## At3g02200 – Eukaryotic translation initiation factor 3 subunit M in Arabidopsis thaliana

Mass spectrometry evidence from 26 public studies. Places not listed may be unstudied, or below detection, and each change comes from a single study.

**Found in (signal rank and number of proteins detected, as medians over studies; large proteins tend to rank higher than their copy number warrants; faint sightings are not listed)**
- leaf epidermis (Arabidopsis thaliana with Fusarium graminearum) — #830 of 3600 (1 study)
- whole plant — #990 of 4500 (4 studies, 540 to 1600)
- root — #1300 of 7100 (4 studies, 1100 to 2500)
- seedling — #1000 of 4500 (8 studies, middle half 820 to 1500)
- embryo — #660 of 1900 (1 study)
- leaf epidermis — #1000 of 3700 (1 study)
- rosette — #1300 of 4600 (2 studies)
- shoot — #1500 of 6000 (3 studies, 1400 to 3000)
- seedling (Arabidopsis thaliana with Actinacidiphila bryophytorum) — #1000 of 2400 (1 study)
- seedling (Arabidopsis thaliana with Actinacidiphila cocklensis) — #1100 of 2400 (1 study)
- leaf — #1300 of 3100 (4 studies, 970 to 1900)
- dry seed — #1400 of 2800 (1 study)

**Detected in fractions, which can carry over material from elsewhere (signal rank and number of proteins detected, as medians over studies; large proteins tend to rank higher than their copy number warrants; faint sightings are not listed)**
- cultured cells, clathrin-coated vesicles — #240 of 3400 (1 study)

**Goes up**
- 48 h phosphate resupply vs continued phosphate starvation [shoots of Arabidopsis thaliana seedlings]: 1.8× (n=4)

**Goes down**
- carbon starvation vs control with carbon [Arabidopsis thaliana Col-0 plants]: 2.3× (n=4)
- carbon starvation vs control with carbon, in atg5 knockout [Arabidopsis thaliana plants]: 1.7× (n=4)
- carbon starvation vs control with carbon, in atg7 knockout [Arabidopsis thaliana plants]: 1.7× (n=4)
- carbon starvation vs control with carbon, in atg8 nine-gene mutant [Arabidopsis thaliana plants]: 1.7× (n=4)

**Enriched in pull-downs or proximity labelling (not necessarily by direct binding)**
- GFP-FREE1 pull-down vs GFP alone [anti-GFP pull-downs from Arabidopsis thaliana seedlings]: quantified only in GFP-FREE1 (n=3)

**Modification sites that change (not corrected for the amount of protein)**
- S407 phosphorylation (AT3G02200): phosphate vs phosphate-starved [Arabidopsis thaliana suspension cell cultures]: 12× higher (n=4)
- S407 phosphorylation (AT3G02200): phosphite vs phosphate-starved [Arabidopsis thaliana suspension cell cultures]: 4.8× higher (n=3)